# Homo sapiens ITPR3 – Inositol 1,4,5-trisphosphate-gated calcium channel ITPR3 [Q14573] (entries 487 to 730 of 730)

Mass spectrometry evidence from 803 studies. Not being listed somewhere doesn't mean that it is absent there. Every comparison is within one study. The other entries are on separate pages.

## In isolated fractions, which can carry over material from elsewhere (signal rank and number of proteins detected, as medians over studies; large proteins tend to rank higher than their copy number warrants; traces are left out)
• fibroblasts, nucleus (Homo sapiens with Murine respirovirus) [#550 of 6600 (1 study)]
• fibroblasts, nucleus [#560 of 6600 (1 study)]
• fibroblasts, organelles [#640 of 6700 (1 study)]
• HCT116 cells, membranes [#460 of 3100 (2 studies, 110 to 810)]
• fibroblasts, organelles (Homo sapiens with Murine respirovirus) [#700 of 6700 (1 study)]
• dermal fibroblasts, extracellular matrix [#330 of 1400 (1 study)]
• HEK293 cells, mitochondria [#540 of 3400 (5 studies, 500 to 2000)]
• lung, extracellular vesicles [#400 of 1800 (1 study)]
• metastatic melanoma tissue, extracellular vesicles [#830 of 6000 (1 study)]
• PANC-1 cells, cell surface [#430 of 1400 (1 study)]
• engineered vascular tissue, ECM-enriched extract (guanidine) [#1100 of 7800 (1 study)]
• K562 cells, mitochondria [#670 of 3100 (1 study)]
• 16HBE14o- cells, microvesicles [#890 of 3800 (1 study)]
• PC-3 cells, extracellular vesicles [#970 of 3600 (1 study)]
• A549 cells, early endosomes (Homo sapiens with Influenza A virus) [#1400 of 7400 (1 study)]
• AMO-1 cells, cell surface [#990 of 3400 (1 study)]
• engineered vascular tissue, soluble extract [#1500 of 8100 (1 study)]
• glioblastoma cells, mitochondria-associated membranes [#1600 of 7500 (1 study)]
• foreskin fibroblasts, nucleus [#1200 of 4500 (1 study)]
• MDA-MB-231 cells, nucleus [#1400 of 4600 (1 study)]

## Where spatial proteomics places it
• endoplasmic reticulum [U2OS cells, Flp-In 293 cells, MRC-5 cells, fibroblasts, HEK293 cells, THP-1 cells, A549 cells]

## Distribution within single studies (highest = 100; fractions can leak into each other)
• pancreas cancer cell lines 100, biliary tract cancer cell lines 97, thyroid cancer cells 90, upper aerodigestive tract cancer cell lines 76, down to haematopoietic and lymphoid cancer cell lines 18
• HCC1954 cells 100, HCC70 cells 95, HCC1937 cells 94, LCC2 cells 76, down to BT-549 cells 32
• HCC1419 cells 100, SUM149PT cells 83, MCF7 cells 76, BT-20 cells 75, down to CAL-51 cells 36
• MDA-MB-231 cells 100, SUM185PE cells 62, HCC1937 cells 54, MDA-MB-468 cells 46, down to BT-549 cells 26
• liver sinusoidal endothelial cells 100, hepatic stellate cells 38, Kupffer cells 6, hepatocytes 2
• foreskin fibroblasts 100, induced pluripotent stem cells 42, embryoid bodies 13
• HT-29 cells 100, RKO cells 76, induced pluripotent stem cells 33
• foreskin fibroblasts 100, embryonic stem cells 48, embryoid bodies 44
• foreskin fibroblasts 100, embryoid bodies 62, embryonic stem cells 54
• RPMI-7951 cells 100, A375 cells 79, SK-MEL-1 cells 75, G-361 cells 54, down to SK-MEL-3 cells 19
• ALL-SIL cells 100, CCRF-HSB-2 cells 96, COG-LL-394h cells 93, NALL-1 cells 92, down to SEM cells 18
• TT cells 100, SU.86.86 cells 99, KYSE-270 cells 24, COR-L24 cells 15
• foreskin fibroblasts 100, embryonic stem cells 27
• HUVEC 100, induced pluripotent stem cells 9, iPSC-derived endothelial cells 6
• CAL-33 cells 100, HEK293T cells 12, Jurkat cells 11, SK-N-AS cells 6
• HCT116 cells 100, RPE1 cells 59, U2OS cells 20, HEK293T cells 14
• SNU-387 cells 100, HepG2 cells 51, PLC/PRF/5 cells 49, Hep3B cells 45, down to Huh7 cells 5
• SK-MEL-2 cells 100, SK-MEL-147 cells 92, MCF7 cells 87, A431 cells 58, down to Jurkat cells 21
• AsPC-1 cells 100, HPAC cells 79, Panc 10.05 cells 59, PANC-1 cells 37, down to MIA PaCa-2 cells 10
• RKO cells 100, GAMG cells 53, A549 cells 38, MCF7 cells 21, down to U2OS cells 2
• SNU-387 cells 100, HepG2 cells 52, PLC/PRF/5 cells 50, Hep3B cells 46, down to Huh7 cells 5
• GIN8 cells 100, GIN28 cells 42, GIN31 cells 41, astrocytes 32
• GIN8 cells membranes 100, GIN31 cells membranes 50, GIN28 cells membranes 42, astrocytes membranes 34
• K562 cells 100, MOLM-16 cells 35, NOMO-1 cells 32
• MCF10A cells 100, MDA-MB-231 cells 63, BT-549 cells 2
• fractions of HEK293T cells: microsomes 100, REEP5-positive ER membrane vesicles 32, whole 11
• fractions of HEK293T cells: microsomes 100, SEC61b-positive ER membrane vesicles 38, whole 14
• fractions of MDA-MB-231 cells: motile vesicles 100, blebbisomes 84, large extracellular vesicles 54, small extracellular vesicles 8

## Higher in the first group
• 6 Gy irradiation (48 h) vs untreated, in PBRM1 knockout cells, in human 1BR3-hTERT immortalized fibroblasts: 1.6-fold (n=2)
• dexamethasone (1 µM, 48 h) vs untreated, in human A549 lung adenocarcinoma cells: 1.9-fold (n=4)
• osteogenic induction for 14 days vs growth medium (day 0), mock control cells, in human ASC/TERT1 adipose-derived mesenchymal stem cells carrying an empty vector: 4.9-fold (n=3)
• osteogenic induction for 14 days vs growth medium (day 0), control shRNA cells, in human ASC/TERT1 adipose-derived mesenchymal stem cells carrying a control shRNA vector: 3.4-fold (n=3)
• triple-negative breast tumor vs matched adjacent non-tumor tissue, in surgically resected breast tissue from patients with triple-negative breast cancer: 2.1-fold (n=9)
• tazemetostat vs DMSO, wild-type HIV-1 infection, in human CD4+ T cells infected in vitro with wild-type HIV-1: 1.5-fold (n=6)
• STM METTL3 inhibitor vs DMSO, in cultured human cells: 1.3-fold (n=4)
• Barrett's esophagus vs normal esophagus, in esophageal biopsies from humans: 2.8-fold (n=5)
• TGFB1 (10 ng/mL, 48 h) vs untreated, in human HCCLM3 hepatocellular carcinoma cells: 1.5-fold (n=3)
• ATP5F1B knockout vs wild type, in human HEK293 cells: 1.5-fold (n=3)
• cPDS vs untreated, in human HEK293T cells: 2-fold (n=5)
• HCMV infection (72 h) vs mock, in wild-type cells, in human HFF-1 foreskin fibroblasts: 1.6-fold (n=4)
• PHD2 and GSTP1 double knockout vs control, in human HT29 colorectal cancer cells: 1.6-fold (n=3)
• replicative senescent vs proliferative, in NP-40-insoluble fraction of human IMR90 lung fibroblasts: 3.4-fold (n=4)
• replicative senescent vs proliferative, both ATP-supplemented, in NP-40-insoluble fraction of human IMR90 lung fibroblasts: 3.4-fold (n=4)
• replicative senescent vs proliferative, in NP-40-soluble fraction of human IMR90 lung fibroblasts: quantified only in Senescent (n=4)
• replicative senescent vs proliferative, in total lysate of human IMR90 lung fibroblasts: 3.7-fold (n=4)
• hydrogen peroxide (2 h, lysed 24 h later) vs untreated, in proliferative early-passage human IMR90 lung fibroblasts: 1.6-fold (n=3)
• replicative senescent vs proliferative cells, in human IMR90 lung fibroblasts: 2.2-fold (n=4)
• replicative senescence vs proliferative cells, in human IMR90 lung fibroblasts: 2.7-fold (n=4)
• replicative senescence vs proliferative, in human IMR90 lung fibroblasts: 2.5-fold (n=4)
• replicative senescence vs proliferative, both treated with 8 uM Bortezomib for 4 h, in human IMR90 lung fibroblasts: 2.3-fold (n=4)
• day 60 vs day 5 of maturation, wild type, in human iPSC-derived cardiomyocytes: 35-fold (n=3)
• day 60 vs day 5 of maturation, cTnC D65A mutant, in human iPSC-derived cardiomyocytes: 49-fold (n=3)
• day 4 of differentiation vs day 0 iPSCs, in human Ff-I01 iPSCs differentiated into hepatocyte-like cells in 2D culture: 2.1-fold (n=2)
• day 7 of differentiation vs day 0 iPSCs, in human Ff-I01 iPSCs differentiated into hepatocyte-like cells in 2D culture: 1.9-fold (n=3)
• day 9 of differentiation vs day 0 iPSCs, in human Ff-I01 iPSCs differentiated into hepatocyte-like cells in 2D culture: 1.4-fold (n=3)
• day 11 of differentiation vs day 0 iPSCs, in human Ff-I01 iPSCs differentiated into hepatocyte-like cells in 2D culture: 1.4-fold (n=3)
• PUM2 siRNA vs non-targeting siRNA, in human KGN granulosa tumor cells: 1.8-fold (n=3)
• CL1-5 cell line vs CL1-0 cell line, in membrane proteins from human lung adenocarcinoma cell lines: 14-fold (n=3)
• TGF-β1 (10 days) vs untreated, in human MCF10A cells: 1.4-fold (n=2)
• co-culture with neural progenitor cells vs spheroids alone, in human MCF-7 breast cancer cells FACS-sorted from 3D spheroids: 1.3-fold (n=4)
• tamoxifen-resistant (TAMR) vs parental, both serum-starved and unstimulated, in human MCF7 breast cancer cells: 1.6-fold (n=3)
• tamoxifen-resistant (TAMR) cells with 4-hydroxytamoxifen vs parental cells in normal medium, in human MCF7 breast cancer cells: 1.8-fold (n=3)
• palbociclib (7 days) vs DMSO, in serum-containing medium, in human MDA-MB-231 breast cancer cells: 1.9-fold (n=2)
• palbociclib (7 days) vs DMSO, serum-free medium for the last 24 h, in human MDA-MB-231 breast cancer cells: 1.7-fold (n=3)
• radioresistant vs parental (radiosensitive), in human MDA-MB-231 triple-negative breast cancer cells: 3.4-fold (n=3)
• DNMT3L knockout vs wild type, in chromatin-enriched fraction of human H9 naive pluripotent stem cells: 1.5-fold (n=3)
• day 59 duct-like organoids vs day 13 pancreatic progenitors, in pancreatic cells differentiated in vitro from human embryonic stem cell line HUES8: 2.4-fold (n=3)
• 500 nM brequinar (7 days) vs DMSO, in human PaTu-8902 pancreatic cancer cells: 1.5-fold (n=3)
• 5 uM brequinar (7 days) vs DMSO, in human PaTu-8902 pancreatic cancer cells: 1.5-fold (n=3)
• 5 uM brequinar (24 h) vs DMSO, in human PaTu-8988T pancreatic cancer cells: 1.5-fold (n=3)
• PC3 prostate cancer cells vs benign RWPE-1 cells, both in MEM, in human PC3 prostate cancer cells vs human RWPE-1 benign prostate epithelial cells: 1.8-fold (n=3)
• 48 h after enzymatic dissociation vs undissociated monolayer, in human induced pluripotent stem cell-derived retinal pigment epithelium monolayers: 2.2-fold (n=3)
• 10 µM TBBPA vs DMSO (8 days), in in vitro differentiated human SGBS adipocytes: 1.6-fold (n=4)
• FT671 vs DMSO, undifferentiated, in human SH-SY5Y neuroblastoma cells: quantified only in Undiff FT671 (n=3)
• SW620 vs SW480 cells, in human SW620 colorectal adenocarcinoma cells vs human SW480 colorectal adenocarcinoma cells: 1.5-fold (n=3)
• PMA-differentiated M0 macrophages vs undifferentiated THP-1 monocytes, in PMA-differentiated human THP-1 macrophages vs human THP-1 cells: 3.2-fold (n=3)
• BAP1 overexpression vs control, in trophoblast organoids derived from human trophoblast stem cells: 1.9-fold (n=3)
• laminar vs oscillatory shear stress, in human umbilical vein endothelial cells (HUVEC) cultured under flow or static conditions: 1.5-fold (n=4)
• 1 nM R1881 for 28 h vs DMSO, in human VCaP prostate cancer cells after 2 days in hormone-deprived medium: 1.8-fold (n=3)
• miR-141 overexpression vs scrambled control, in human WPMY-1 prostate stromal cells: 2.2-fold (n=3)

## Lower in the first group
• PeS-9 (4 µM, 48 h) vs DMSO vehicle, in human 22Rv1 prostate cancer cells: 1.5-fold (n=3)
• 22Rv1 prostate cancer cells vs benign RWPE-1 cells, both in MEM, in human 22Rv1 prostate cancer cells vs human RWPE-1 benign prostate epithelial cells: 1.7-fold (n=3)
• A922500 (DGAT1 inhibitor, 72 h) vs untreated, in human A375 melanoma cells: 1.8-fold (n=3)
• EBV infection (2 days) vs uninfected, in primary B cells isolated from human peripheral blood and cultured: 1.5-fold (n=3)
• EBV infection (4 days) vs uninfected, in primary B cells isolated from human peripheral blood and cultured: 1.5-fold (n=3)
• EBV infection (7 days) vs uninfected, in primary B cells isolated from human peripheral blood and cultured: 1.4-fold (n=3)
• EBV infection (14 days) vs uninfected, in primary B cells isolated from human peripheral blood and cultured: 1.5-fold (n=3)
• EBV infection (28 days) vs uninfected, in primary B cells isolated from human peripheral blood and cultured: 1.5-fold (n=3)
• BT-549 triple-negative breast cancer cells vs non-tumorigenic MCF-10A cells, in human BT-549 breast cancer cells vs human MCF-10A breast epithelial cells: 42-fold (n=9)
• RS-35d (20 µM, 24 h) vs DMSO vehicle, in human BxPC-3 pancreatic ductal adenocarcinoma cells: 1.5-fold (n=3)
• 3D culture vs 2D culture, in human C3A hepatocellular carcinoma cells: 2.4-fold (n=3)
• cortical organoids (IDMA medium) vs undifferentiated iPSCs, in 10-week cortical organoids differentiated from human induced pluripotent stem cells vs human induced pluripotent stem cells (UCLiOO017-A-1 line): 12-fold (n=3)
• embryoid bodies vs iPSCs, in embryoid bodies differentiated from human hi12 iPSCs vs human hi12 induced pluripotent stem cells: 3.3-fold (n=3)
• eosinophilic esophagitis vs healthy control, in esophageal epithelial biopsies from adults: 1.7-fold (n=10)
• testosterone, follistatin and myokine cocktail combined vs untreated, in human embryonic stem cell-derived skeletal muscle myotubes (GENEA016 line) differentiated in culture: 1.9-fold (n=3)
• follistatin vs untreated, in human embryonic stem cell-derived skeletal muscle myotubes (GENEA016 line) differentiated in culture: 1.7-fold (n=3)
• IQGAP1 knockout vs parental, in human HFE145 gastric epithelial cells: 3.5-fold (n=4)
• ionizing radiation-induced senescence vs proliferating cells, in human hTERT RPE-1 retinal pigment epithelial cells: 2-fold (n=4)
• DMAG-17 (3 days) vs untreated, in proliferative early-passage human IMR90 lung fibroblasts: 2-fold (n=3)
• Ngn2-induced neurons (18 days) vs hiPSCs, in human hiPSC-derived Ngn2-induced neurons vs human hiPSCs: 3.8-fold (n=2)
• day 1 vs day 0 of neuronal differentiation, in H9 human embryonic stem cells differentiating into induced neurons by NGN2 induction: 1.5-fold (n=2)
• day 2 vs day 0 of neuronal differentiation, in H9 human embryonic stem cells differentiating into induced neurons by NGN2 induction: 2.3-fold (n=2)
• day 4 vs day 0 of neuronal differentiation, in H9 human embryonic stem cells differentiating into induced neurons by NGN2 induction: 4.9-fold (n=2)
• day 6 vs day 0 of neuronal differentiation, in H9 human embryonic stem cells differentiating into induced neurons by NGN2 induction: 9.4-fold (n=2); this study has 3 more such comparisons
• day 7 of neuronal induction vs undifferentiated iPSCs, in human iPSC-derived cells carrying doxycycline-inducible NGN2, cultured feeder-free: 4.5-fold (n=3)
• day 14 of neuronal induction vs undifferentiated iPSCs, in human iPSC-derived cells carrying doxycycline-inducible NGN2, cultured feeder-free: 4.7-fold (n=3)
• iPSC 201B7 vs parental dermal fibroblasts, in human induced pluripotent stem cells 201B7 vs human dermal fibroblasts HDF1388 in culture: 4.6-fold (n=3)
• day 3 of neuronal differentiation vs undifferentiated iPSCs, in human KOLF2.1J iPSCs differentiated into neurons in culture: 4.7-fold (n=5)
• day 10 of neuronal differentiation vs undifferentiated iPSCs, in human KOLF2.1J iPSCs differentiated into neurons in culture: 12-fold (n=5)
• day 14 of neuronal differentiation vs undifferentiated iPSCs, in human KOLF2.1J iPSCs differentiated into neurons in culture: quantified only in day 0 (n=5)
• day 21 of neuronal differentiation vs undifferentiated iPSCs, in human KOLF2.1J iPSCs differentiated into neurons in culture: quantified only in day 0 (n=5)
• day 28 of neuronal differentiation vs undifferentiated iPSCs, in human KOLF2.1J iPSCs differentiated into neurons in culture: quantified only in day 0 (n=5)
• imatinib-resistant ImR vs parental K562, both drug-free, in human K562 chronic myeloid leukemia cells and their imatinib-resistant derivative ImR: 1.8-fold (n=4)
• hepatocellular carcinoma vs intrahepatic cholangiocarcinoma on normal liver, in fresh-frozen tumour tissue from patients with liver or bile duct cancers: 2.6-fold (n=6)
• LNCaP prostate cancer cells vs benign RWPE-1 cells, both in MEM, in human LNCaP prostate cancer cells vs human RWPE-1 benign prostate epithelial cells: 2.9-fold (n=3)
• large cell carcinoma vs adenocarcinoma, in early-stage non-small cell lung cancer tumours: 1.4-fold (n=22)
• cisplatin-resistant vs cisplatin-sensitive, in human MDA-MB-231 triple-negative breast cancer cells: 2.9-fold (n=3)
• cisplatin-resistant vs cisplatin-sensitive, in human MDA-MB-231 triple-negative breast cancer cells: 2.4-fold (n=3)
• MDA-MB-231 triple-negative breast cancer cells vs non-tumorigenic MCF-10A cells, in human MDA-MB-231 breast cancer cells vs human MCF-10A breast epithelial cells: 1.6-fold (n=9)
• TA shRNA knockdown vs wild type (10 days), in human MKL-1 Merkel cell carcinoma cells: 1.8-fold (n=3)
• RMC-7977 (168 h) vs DMSO, in human PANC-1 pancreatic cancer cells: 1.8-fold (n=3)
• day 8 vs day 0 of neuronal induction, 2D culture, in human ReNcell neural stem cells differentiated into neurons: 1.6-fold (n=2)
• day 18 vs day 0 of neuronal induction, 2D culture, in human ReNcell neural stem cells differentiated into neurons: 2.6-fold (n=2)
• CTCF degradation by IAA (48 h) vs untreated, in human SEM B-cell acute lymphoblastic leukemia cells carrying an auxin-inducible degron on CTCF: 1.5-fold (n=3)
• differentiated vs undifferentiated, wild type, in human SH-SY5Y neuroblastoma cells: quantified only in Undiff WT (n=3)
• 4 days vs 0 min of differentiation, in human pluripotent stem cells differentiating into cerebral organoids: 2.4-fold (n=4)
• 8 days vs 0 min of differentiation, in human pluripotent stem cells differentiating into cerebral organoids: 1.7-fold (n=4)
• 32 °C vs 37 °C in non-silencing control cells, in human U-2 OS osteosarcoma cells: 1.7-fold (n=4)
• H2O2 (60 min) vs untreated, in chromatin fraction of human U2OS cells: 2.1-fold (n=4)
• TA shRNA knockdown vs no knockdown, both with doxycycline for 9 days, in human WaGa Merkel cell carcinoma cells: 4.6-fold (n=3)
• TA shRNA knockdown vs wild type (10 days), in human WaGa Merkel cell carcinoma cells: 3.2-fold (n=3)

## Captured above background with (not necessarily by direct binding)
• HA-SARS-CoV ORF9b pull-down vs control pull-down, in anti-HA pull-downs from human A549 cells expressing HA-tagged viral proteins: 4.5-fold (n=4)
• wild-type (0 h) CK1α pull-down vs CK1α knockout, in anti-CK1α immunoprecipitates from human cultured cells: 2.7-fold (n=4)
• wild-type (2 h) CK1α pull-down vs CK1α knockout, in anti-CK1α immunoprecipitates from human cultured cells: 3-fold (n=4)
• PHB2-BirA*-Flag pull-down vs BirA*-Flag alone, in streptavidin pull-downs from human cultured cells expressing BirA*-Flag fusions: 3.3-fold (n=3)
• FLAG-TurboID-UPF1 vs FLAG-TurboID alone, in SMG7 knockout cells, in streptavidin pull-downs of biotinylated proteins from human Flp-In T-REx 293 cells expressing FLAG-TurboID constructs: quantified only in UPF1 SMG7 KO (n=3)
• CD47 pull-down vs control vector, in anti-HA pull-downs from human glioblastoma cells: 2.1-fold (n=3)
• IQGAP3 promoter region 1 DNA pull-down vs control pull-down, in biotinylated DNA pull-downs from nuclear extracts of human glioblastoma stem cells: 8.8-fold (n=2)
• IQGAP3 promoter region 2 DNA pull-down vs control pull-down, in biotinylated DNA pull-downs from nuclear extracts of human glioblastoma stem cells: 8.4-fold (n=2)
• RPN11-tag pull-down vs untagged wild-type control, both crosslinked, in streptavidin pull-downs from human HCT116 cells: 2.5-fold (n=2)
• anti-ADAR1 IP vs IgG IP, in anti-ADAR1 pull-downs from human Flp-In T-REx 293 cells vs anti-IgG pull-downs from human Flp-In T-REx 293 cells: quantified only in ADAR1 IP (n=6)
• APEX2-SEC12 vs APEX2 alone, in parental cells, in human 293T cells expressing APEX2 alone or APEX2-tagged ER exit site components: quantified only in PAR SEC12 (n=4)
• APEX2-SEC13 vs APEX2 alone, in parental cells, in human 293T cells expressing APEX2 alone or APEX2-tagged ER exit site components: quantified only in PAR SEC13 (n=4)
• APEX2-SEC12 vs APEX2 alone, in TECPR2 mutant cells, in human 293T cells expressing APEX2 alone or APEX2-tagged ER exit site components: 59-fold (n=4)
• APEX2-SEC13 vs APEX2 alone, in TECPR2 mutant cells, in human 293T cells expressing APEX2 alone or APEX2-tagged ER exit site components: 10-fold (n=4); this study has 5 more such comparisons
• SFB-FAM134B pull-down vs SFB-empty pull-down, both with non-targeting siRNA, in pull-downs of SFB-tagged proteins from human HEK293T cells: quantified only in FAM134B NT (n=3)
• EGFR PRM peptide pull-down vs scrambled peptide pull-down, in biotinylated peptide pull-downs from human HEK293T cell lysate: 5.3-fold (n=3, technical repeats)
• ER-tag anti-HA IP vs control-tag IP, in human HEK293T cells expressing EMC3-mScarlet epitope-tag constructs: quantified only in ER IP (n=3)
• HA-PEAK3 pull-down vs empty vector pull-down, both with EGF for 5 min, in anti-HA pull-downs from human MCF-10A cells: 2-fold (n=3)
• V5-CT45 pull-down vs V5 alone, in anti-V5 pull-downs from human OVCAR5 ovarian cancer cells: quantified only in OVCAR5 V5-CT45 (n=3)
• HILPDA-TurboID pull-down vs NES-TurboID pull-down, in streptavidin pull-downs from human RCC4 clear cell renal carcinoma cells expressing TurboID fusions: 17-fold (n=2)
• StcE E447D pull-down vs unenriched lysate, in StcE E447D mucin pull-downs from human SK-BR-3 breast cancer cell lysate vs human SK-BR-3 breast cancer cell lysate: 14-fold (n=3)
• NS2A BioID vs negative control, in BioID proximity-labelled proteins from human T-REx HEK293 cells: 5.5-fold (n=3)
• NS2B BioID vs negative control, in BioID proximity-labelled proteins from human T-REx HEK293 cells: 3.6-fold (n=4)
• NS4A BioID vs negative control, in BioID proximity-labelled proteins from human T-REx HEK293 cells: 11-fold (n=4)
• NS4B BioID vs negative control, in BioID proximity-labelled proteins from human T-REx HEK293 cells: 4.9-fold (n=4)
• surface-biotinylated capture vs control capture, hypoxia, in streptavidin pull-downs from human U87MG glioma cells: quantified only in Surface hypoxia (n=3)
• endocytosed biotinylated capture vs control capture, hypoxia, in streptavidin pull-downs from human U87MG glioma cells: quantified only in Endocytosed hypoxia (n=3)

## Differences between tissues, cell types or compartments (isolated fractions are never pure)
• late vs early endosomes, infected without amphotericin B, in Homo sapiens A549 cells: 2-fold lower (n=3)
• membrane/organelle fraction vs cytosol, resting cells, in Homo sapiens CD4+ T cells: 4.4-fold higher (n=3)
• nucleus vs cytoplasm in mock-infected cells, in Homo sapiens cultured cells: 16-fold higher (n=4)
• embryonic stem cells vs foreskin fibroblasts, in Homo sapiens: 3.7-fold lower (n=3)
• FOXJ1-positive vs FOXJ1-negative epithelium, in laser-microdissected epithelial cells from human fallopian tube lesions and high-grade serous carcinoma: 1.5-fold lower (n=25)
• fibroblastic foci vs IPF alveoli, in laser-capture microdissected formalin-fixed lung tissue from humans: 2.8-fold lower (n=12)
• fibroblasts vs iPSCs, in Homo sapiens: 2.4-fold higher (n=3)
• foreskin fibroblasts vs H9 embryonic stem cells, in Homo sapiens: 2.1-fold higher (n=3)
• foreskin fibroblasts vs HS980 embryonic stem cells, in Homo sapiens: 1.8-fold higher (n=3)
• nuclear vs cytoplasmic fraction, mock-infected, in Homo sapiens foreskin fibroblasts: 2-fold higher (n=3)
• nuclear fraction vs cytoplasmic fraction, in Homo sapiens HEK293F cells: 4-fold higher (n=4)
• microsomes vs cell lysate, in human HEK293T cells expressing cleavable epitope-tagged REEP5: 8.4-fold higher (n=3)
• microsomes vs cell lysate, in human HEK293T cells expressing cleavable epitope-tagged SEC61b: 6.8-fold higher (n=3)
• hepatic stellate cells vs hepatocytes, in Homo sapiens: 16-fold higher (n=3)
• HepG2 cells vs PH5CH hepatocytes, in Homo sapiens: 3.2-fold higher (n=3)
• HT-29 cells vs iPSCs, in Homo sapiens: 3-fold higher (n=3)
• HUVECs vs iPSCs, in Homo sapiens: 10-fold higher (n=3)
• KURAMOCHI vs CAOV3 cells, in Homo sapiens: 2.4-fold lower (n=6)
• CD44-negative GLAST-negative oligodendrocyte-like cells vs CD44-positive GLAST-positive astrocyte-like cells, in sorted cells of the IDH1-mutant astrocytoma-derived line LGG275 after growth factor withdrawal: 2.4-fold lower (n=3)
• liver sinusoidal endothelial cells vs hepatocytes, in Homo sapiens: 54-fold higher (n=3)
• blood vessels vs alveoli, in laser-microdissected formalin-fixed paraffin-embedded lung sections from people with idiopathic pulmonary fibrosis: 3.8-fold higher (n=3)
• MoVes vs small EVs, in extracellular vesicles from human MDA-MB-231 breast cancer cells: 13-fold higher (n=3)
• ductal organoids vs exocrine tissue, in Homo sapiens: 4.2-fold higher (n=2)
• stroma vs tumor epithelium, in Homo sapiens: 3.3-fold lower (n=15)
• RKO cells vs iPSCs, in Homo sapiens: 2.3-fold higher (n=3)
• SCC-25 cells vs HSC-6 cells, in Homo sapiens: 1.8-fold higher (n=3)
• fibroblast-like synoviocytes vs mesenchymal stromal cells, in Homo sapiens: 2.7-fold higher (n=5)

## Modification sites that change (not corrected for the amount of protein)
• S1832 phosphorylation (Q14573): CT45 siRNA vs control siRNA, untreated, in human 59M ovarian cancer cells: 1.8-fold lower (n=4)
• S1832 phosphorylation (Q14573): CT45 siRNA vs control siRNA, carboplatin, in human 59M ovarian cancer cells: 2.6-fold lower (n=4)
• S1832 phosphorylation (Q14573): 10% serum (10 min) vs untreated, in human HaCaT cells: 4-fold higher (n=4)
• S1832 phosphorylation (Q14573): Salmonella infection (30 min) vs uninfected, in human HCT116 cells: 2.5-fold higher (n=3)
• S1832 phosphorylation (Q14573): Salmonella infection for 2 h vs 30 min, in human HCT116 cells: 2.1-fold lower (n=3)
• S1832 phosphorylation (Q14573): glucagon vs vehicle, in human hepatocellular carcinoma cells, phosphopeptide-enriched: 38-fold higher (n=4)
• S1832 phosphorylation (Q14573): activation for 18 h vs unstimulated, in human Jurkat T cells: 1.7-fold higher (n=3)
• S1832 phosphorylation (Q14573): 10% serum (10 min) vs untreated, in human MIA PaCa-2 cells: 2.4-fold higher (n=4)
• S1832 phosphorylation (Q14573): z-VAD-FMK added to carfilzomib vs carfilzomib alone, in human MM.1S multiple myeloma cells: 1.9-fold higher (n=3)
• S1832 phosphorylation (Q14573): cisplatin for 24 h vs untreated, V5 control cells, in human OVCAR5 ovarian cancer cells: 2.5-fold lower (n=4)
• S1832 phosphorylation (Q14573): cisplatin for 24 h vs untreated, V5-CT45 cells, in human OVCAR5 ovarian cancer cells: 3.3-fold lower (n=4)
• S1843 phosphorylation (Q14573): 10% serum (10 min) vs untreated, in human DLD-1 cells: 2-fold higher (n=4)
• S1843 phosphorylation (Q14573): 10% serum (10 min) vs untreated, in human HaCaT cells: 5.1-fold higher (n=4)
• S1843 phosphorylation (Q14573): 10% serum (10 min) vs untreated, in human MIA PaCa-2 cells: 2.6-fold higher (n=4)
• S1843 phosphorylation (Q14573): cisplatin for 24 h vs untreated, V5 control cells, in human OVCAR5 ovarian cancer cells: 2.4-fold lower (n=4)
• S1843 phosphorylation (Q14573): cisplatin for 24 h vs untreated, V5-CT45 cells, in human OVCAR5 ovarian cancer cells: quantified only in CT45 untreated (n=4)
• S1843 phosphorylation (Q14573): USP7 inhibitor (2 h) vs untreated, in human retinal pigment epithelial cells: 1.6-fold higher (n=3)
• S1843 phosphorylation (Q14573): USP7 inhibitor (4 h) vs untreated, in human retinal pigment epithelial cells: 1.5-fold higher (n=2)
• S2090 phosphorylation (Q14573): vvDD-IL2 vaccinia virus infection vs mock, in human PANC-1 pancreatic carcinoma cells: 1.3-fold higher (n=4)
• S2670 phosphorylation (Q14573): copanlisib plus subasumstat (24 h) vs vehicle control (24 h), in human pancreatic ductal adenocarcinoma cells: 2.1-fold higher (n=3)
• S2670 phosphorylation (Q14573): USP7 inhibitor (2 h) vs untreated, in human retinal pigment epithelial cells: 1.3-fold lower (n=3)
• S916 phosphorylation (Q14573): 10% serum (10 min) vs untreated, in human cardiac myocytes (HCM) in culture: 1.7-fold higher (n=4)
• S916 phosphorylation (Q14573): 10% serum (10 min) vs untreated, in human HaCaT cells: 4.7-fold higher (n=4)
• S916 phosphorylation (Q14573): Salmonella infection (30 min) vs uninfected, in human HCT116 cells: 3.2-fold higher (n=3)
• S916 phosphorylation (Q14573): Salmonella infection for 2 h vs 30 min, in human HCT116 cells: 2.4-fold lower (n=3)
• S916 phosphorylation (Q14573): 10% serum (10 min) vs untreated, in human MIA PaCa-2 cells: 3.8-fold higher (n=4)
• S916 phosphorylation (Q14573): cisplatin for 24 h vs untreated, V5 control cells, in human OVCAR5 ovarian cancer cells: 2-fold lower (n=4)
• S916 phosphorylation (Q14573): vvDD-IL2 vaccinia virus infection vs mock, in human PANC-1 pancreatic carcinoma cells: 1.5-fold lower (n=4)
• S916 phosphorylation (Q14573): GLP-1 (100 nM) vs buffer with 10 mM glucose, in human pancreatic islets from an organ donor: 1.8-fold lower (n=4)
• S934 phosphorylation (Q14573): hypoxia and glucose deprivation vs normoxia and glucose-replete, in human 5637 bladder cancer cells: 1.6-fold lower (n=3)
• S934 phosphorylation (Q14573): CT45 siRNA vs control siRNA, untreated, in human 59M ovarian cancer cells: 1.9-fold lower (n=4)
• S934 phosphorylation (Q14573): CT45 siRNA vs control siRNA, carboplatin, in human 59M ovarian cancer cells: 2.4-fold lower (n=4)
• S934 phosphorylation (Q14573): 10% serum (10 min) vs untreated, in human HaCaT cells: 1.8-fold higher (n=4)
• S934 phosphorylation (Q14573): glucagon vs vehicle, in human hepatocellular carcinoma cells, phosphopeptide-enriched: 13-fold higher (n=4)
• S934 phosphorylation (Q14573): 10% serum (10 min) vs untreated, in human MIA PaCa-2 cells: 2.2-fold higher (n=4)
• S934 phosphorylation (Q14573): 8 days vs 0 min of differentiation, in human pluripotent stem cells differentiating into cerebral organoids: 1.8-fold higher (n=4)
• S942 phosphorylation (Q14573): USP7 inhibitor (4 h) vs untreated, in human retinal pigment epithelial cells: 1.4-fold higher (n=2)
• S942 phosphorylation (Q14573): okadaic acid vs untreated, in human retinal pigment epithelial cells: 1.4-fold higher (n=3)